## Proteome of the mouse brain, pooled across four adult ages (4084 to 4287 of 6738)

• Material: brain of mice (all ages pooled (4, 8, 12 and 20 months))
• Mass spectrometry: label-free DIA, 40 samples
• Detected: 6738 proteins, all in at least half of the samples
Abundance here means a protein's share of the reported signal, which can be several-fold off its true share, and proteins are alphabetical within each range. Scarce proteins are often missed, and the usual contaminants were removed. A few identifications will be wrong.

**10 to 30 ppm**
• Acbd5
• Actbl2
• Adcy8
• Adgra1
• Adi1
• Als2
• Ano3
• Anpep
• Anxa4
• Ap3b1
• Apba2
• Arhgef6
• Asphd1
• Atat1
• B630019K06Rik
• Bad
• Bag3
• Bckdk
• Becn1
• Brcc3
• Bud31
• Cars2
• Casp6
• Cav1
• Cavin2
• Ccdc88a
• Ccp110
• Cdc16
• Cdk5rap3
• Chat
• Chchd10
• Clcn6
• Cmc4
• Col4a2
• Commd9
• Creg1
• Crocc
• Ctss
• Dcc
• Dcxr
• Desi1
• Dhrs13
• Dmxl1
• Dnajc13
• Dock7
• Dus3l
• Ebp
• Ei24
• Eml4
• Erlec1
• Fads1
• Fam3c
• Fbxo21
• Fbxo42
• Fbxo6
• Fcsk
• Fgfr3
• Fhip2a
• Fto
• Gabrd
• Garnl3
• Gfra1
• Glipr2
• Grsf1
• Gskip
• H2-D1
• Hectd1
• Hlcs
• Igkv1-99
• Itga1
• Kcnab3
• Kctd17
• Kdm1a
• Kif1b
• Kif3b
• Lancl3
• Lmo7
• Lmtk2
• Lrfn1
• Lsm14b
• Luc7l3
• Lypd1
• Lzts3
• Maea
• Maged1
• Matk
• Mavs
• Memo1
• Mmgt1
• Mrpl13
• Mrpl43
• Mrpl53
• Mrps21
• Mrps35
• Mrps6
• Mrs2
• Mtmr3
• Mvd
• Naa10
• Naa30
• Naaa
• Nav3
• Nell2
• Nid1
• Nkain4
• Nt5c3b
• Nt5e
• Ntmt1
• Nudt16l1
• Nup133
• Nup210
• Nup58
• Nup98
• Nxt2/Nxt1
• Palmd
• Paqr4
• Parp1
• Pcdh10
• Pcdh17
• Pcsk2
• Pdcl3
• Pdzd11
• Pgap1
• Phldb1
• Pikfyve
• Pin4
• Pir
• Pitpnm3
• Plxnc1
• Pnkd
• Ppp4c
• Ppp4r4
• Ppp6r1
• Psd2
• Psme3
• Ptpn2
• Ptprg
• Q8VE95, UPF0598 protein C8orf82 homolog
• Q9CPS8, Small membrane A-kinase anchor protein
• Q9D9H8, Mitochondrial protein C2orf69 homolog
• Rab24
• Ralbp1
• Rapgef1
• Rbm10
• Rbm12
• Rbm17
• Rgs12
• Rhbdd2
• Rprd1b
• Rragb
• Scly
• Scrn2
• Sec11c
• Sec16a
• Sema4b
• Serpinb1b
• Sgpp1
• Shoc2
• Skic2
• Slc18a2
• Slc25a33
• Slc35g2
• Slc39a7
• Slitrk5
• Smcr8
• Snx18
• Sorcs3
• Spata2
• Spns1
• Spred1
• Srpra
• Stat5b
• Sult1d1
• Syvn1
• Tapt1
• Tbk1
• Timmdc1
• Tlcd4
• Tle1
• Tle3
• Tle5
• Tmcc1
• Tmem106b
• Tmem47
• Tnc
• Tsc22d2
• Tspyl4
• Ube2f
• Ube2j1
• Ube4b
• Ubr1
• Ubtd2
• Ufsp2
• Unc5a
• Usp24
• Usp39
• Vps35l
• Vps8
• Wasf2
• Yme1l1
• Ythdf3
• Zbtb16
• Zfand2b
• Znf330